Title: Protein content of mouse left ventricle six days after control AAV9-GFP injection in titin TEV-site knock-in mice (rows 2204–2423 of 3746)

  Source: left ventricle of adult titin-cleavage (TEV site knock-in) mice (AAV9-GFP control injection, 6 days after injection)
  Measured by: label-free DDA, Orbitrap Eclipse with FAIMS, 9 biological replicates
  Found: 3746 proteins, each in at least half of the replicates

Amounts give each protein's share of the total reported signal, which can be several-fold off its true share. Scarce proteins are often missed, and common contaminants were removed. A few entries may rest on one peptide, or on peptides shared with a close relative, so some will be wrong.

Tst: 3.8 ppm, found in 6 of 9; Niban1: 3.8 ppm, found in 8 of 9; Nars2: 3.8 ppm, found in 7 of 9; Rcn3: 3.8 ppm, found in 8 of 9; Twf1: 3.8 ppm, found in 7 of 9; Tpd52: 3.8 ppm, found in 8 of 9; Gorasp2: 3.8 ppm; Map7d1: 3.8 ppm; Myh4: 3.8 ppm, found in 6 of 9; Ckap4: 3.8 ppm; Exoc2: 3.8 ppm; Lsm4: 3.7 ppm; Czib: 3.7 ppm, found in 7 of 9; Puf60: 3.7 ppm; Anp32b: 3.7 ppm, found in 8 of 9; Surf4: 3.7 ppm; Hscb: 3.7 ppm; Fubp1: 3.7 ppm; Mybphl: 3.7 ppm, found in 8 of 9; Mrpl40: 3.7 ppm; Naa15: 3.7 ppm; Cobll1: 3.7 ppm, found in 6 of 9; Gpatch2l: 3.7 ppm; Ivns1abp: 3.7 ppm; Gnpda1: 3.7 ppm; Wdr77: 3.7 ppm; Vps25: 3.7 ppm; Slc2a3: 3.7 ppm, found in 7 of 9; Coasy: 3.7 ppm.
Setd7: 3.7 ppm; Gm45713: 3.7 ppm, found in 8 of 9; Ggps1: 3.6 ppm; Top2b: 3.6 ppm, found in 7 of 9; P01638 (Ig kappa chain V-V region L6): 3.6 ppm, found in 7 of 9; Gmfb: 3.6 ppm, found in 6 of 9; Fn3k: 3.6 ppm; Copz1: 3.6 ppm, found in 7 of 9; Mtif2: 3.6 ppm; Ufc1: 3.6 ppm; Strn: 3.6 ppm; Cpn1: 3.6 ppm, found in 5 of 9; Tmem167a: 3.6 ppm, found in 8 of 9; Icam2: 3.6 ppm; Mtch1: 3.6 ppm, found in 8 of 9; Nme1: 3.6 ppm; Nfkb1: 3.6 ppm; Spart: 3.6 ppm; Fam234a: 3.6 ppm, found in 8 of 9; Nucb2: 3.6 ppm, found in 7 of 9; Kank2: 3.6 ppm; Marchf5: 3.6 ppm; Chp1: 3.6 ppm, found in 8 of 9; Esam: 3.6 ppm; Acin1: 3.6 ppm, found in 8 of 9; Crot: 3.5 ppm; Phyhd1: 3.5 ppm; Prepl: 3.5 ppm, found in 8 of 9; Csde1: 3.5 ppm.
Sgcd: 3.5 ppm; Dnajc30: 3.5 ppm; Igkv8-30: 3.5 ppm; Efr3a: 3.5 ppm; Spag17: 3.5 ppm; Aprt: 3.5 ppm; Cpq: 3.5 ppm; Fbl: 3.5 ppm; Stradb: 3.5 ppm; Mrpl54: 3.5 ppm, found in 7 of 9; Obsl1: 3.5 ppm; Ralgapb: 3.5 ppm; Gm1527: 3.5 ppm, found in 5 of 9; Kctd12: 3.5 ppm, found in 7 of 9; Parva: 3.5 ppm; Ano6: 3.5 ppm, found in 8 of 9; Acbd3: 3.5 ppm, found in 8 of 9; Cebpzos: 3.5 ppm, found in 7 of 9; Prmt5: 3.5 ppm; Golph3: 3.4 ppm; Myof: 3.4 ppm; Gga1: 3.4 ppm; Acyp1: 3.4 ppm; Smc3: 3.4 ppm; Smpd1: 3.4 ppm; Smpdl3a: 3.4 ppm; Thbs1: 3.4 ppm; Rps6: 3.4 ppm; Tefm: 3.4 ppm.
Stt3a: 3.4 ppm, found in 8 of 9; Erbin: 3.4 ppm; Sqstm1: 3.4 ppm; Nup62: 3.4 ppm; Mylk: 3.4 ppm, found in 6 of 9; Myo1d: 3.4 ppm; Atg101: 3.4 ppm; Alkbh3: 3.4 ppm, found in 7 of 9; Mcu: 3.4 ppm, found in 5 of 9; Nudcd2: 3.4 ppm, found in 8 of 9; Ikbkg: 3.3 ppm; Stat5a: 3.3 ppm, found in 7 of 9; Atp6v0c: 3.3 ppm, found in 7 of 9; Tfam: 3.3 ppm; Pofut2: 3.3 ppm; Vars2: 3.3 ppm; Serpinb1a: 3.3 ppm; Sdhaf3: 3.3 ppm; Vps11: 3.3 ppm; Ifi35: 3.3 ppm; Eif1ax: 3.3 ppm; Slitrk2: 3.3 ppm, found in 5 of 9; Pgpep1: 3.3 ppm; Rab8a: 3.3 ppm, found in 8 of 9; Ubr3: 3.3 ppm; Nrdc: 3.3 ppm; Gak: 3.3 ppm, found in 7 of 9; Tmed9: 3.2 ppm, found in 8 of 9; Gosr2: 3.2 ppm.
Setd3: 3.2 ppm, found in 8 of 9; S100b: 3.2 ppm; Psme3: 3.2 ppm; Loxl3: 3.2 ppm, found in 6 of 9; Gpt: 3.2 ppm, found in 8 of 9; Arfgef2: 3.2 ppm; Tsg101: 3.2 ppm; Gucy1b1: 3.2 ppm; Myom3: 3.2 ppm; Ppp6c: 3.2 ppm; Rbp7: 3.2 ppm, found in 7 of 9; Ilkap: 3.2 ppm; Lipt1: 3.2 ppm; Rwdd1: 3.2 ppm, found in 8 of 9; Alpk3: 3.1 ppm; Cacna1c: 3.1 ppm, found in 7 of 9; Insr: 3.1 ppm; Enpep: 3.1 ppm; Phka1: 3.1 ppm; Sun1: 3.1 ppm; Eif6: 3.1 ppm, found in 8 of 9; Pitpna: 3.1 ppm; Rab3gap1: 3.1 ppm; Map1b: 3.1 ppm, found in 5 of 9; Fbln2: 3.1 ppm; Atp6v0a1: 3.1 ppm, found in 8 of 9; Ly6c2: 3.1 ppm, found in 7 of 9; Naalad2: 3.1 ppm, found in 8 of 9; Gpx4: 3.1 ppm.
Mprip: 3.1 ppm; Tra2b: 3.1 ppm, found in 8 of 9; Larp1: 3.1 ppm, found in 8 of 9; Ngdn: 3.1 ppm; Tmem269: 3.1 ppm, found in 8 of 9; Pals2: 3.1 ppm; Rad23a: 3.1 ppm; Lyn: 3.1 ppm, found in 7 of 9; Fermt3: 3.1 ppm, found in 8 of 9; Rabgap1l: 3.1 ppm, found in 7 of 9; Ppm1a: 3 ppm; Stk24: 3 ppm; Eea1: 3 ppm; Arrb1: 3 ppm; Srpra: 3 ppm; Usp28: 3 ppm; Fastkd2: 3 ppm; Iigp1: 3 ppm; Prkaa1: 3 ppm; Psmb10: 3 ppm; Srprb: 3 ppm; Cryzl1: 3 ppm; Nfatc2: 3 ppm, found in 8 of 9; Igkv5-39: 3 ppm, found in 5 of 9; Igfals: 3 ppm; Rab3gap2: 3 ppm; Fam98a: 2.9 ppm, found in 8 of 9; Lsm5: 2.9 ppm, found in 7 of 9; Rab3ip: 2.9 ppm.
Maip1: 2.9 ppm; Ninl: 2.9 ppm, found in 8 of 9; Ighv2-9: 2.9 ppm; Plod3: 2.9 ppm; Mief2: 2.9 ppm, found in 8 of 9; Nln: 2.9 ppm; Gmppb: 2.9 ppm; Rpa2: 2.9 ppm; Erc1: 2.9 ppm, found in 8 of 9; Taldo1: 2.9 ppm; Tmem33: 2.9 ppm, found in 6 of 9; Golga3: 2.9 ppm; Map2k4: 2.9 ppm; Atp9a: 2.9 ppm; Tbc1d9b: 2.9 ppm; Rpl30: 2.9 ppm; Clpp: 2.9 ppm; Gstm6: 2.9 ppm, found in 7 of 9; Dynlt3: 2.9 ppm, found in 5 of 9; Il6st: 2.9 ppm; Syne1: 2.9 ppm; Tspan14: 2.8 ppm; Arhgap17: 2.8 ppm, found in 7 of 9; Slc9a6: 2.8 ppm; Vac14: 2.8 ppm; Erlin2: 2.8 ppm; Psmd4: 2.8 ppm, found in 6 of 9; Aak1: 2.8 ppm; Cox7c: 2.8 ppm, found in 7 of 9.
Mrpl42: 2.8 ppm, found in 8 of 9; Pds5b: 2.8 ppm; Kank3: 2.8 ppm; Fdps: 2.8 ppm; Pdp2: 2.8 ppm, found in 7 of 9; Smarcc2: 2.8 ppm; Tmed5: 2.8 ppm, found in 6 of 9; Samd4a: 2.8 ppm; Gba1: 2.8 ppm; Arvcf: 2.8 ppm; Lrrfip2: 2.8 ppm; Gtf2i: 2.8 ppm, found in 7 of 9; Ppp1r14c: 2.8 ppm, found in 8 of 9; Abr: 2.8 ppm, found in 8 of 9; Birc6: 2.8 ppm; Tesc: 2.8 ppm; Gsta3: 2.8 ppm.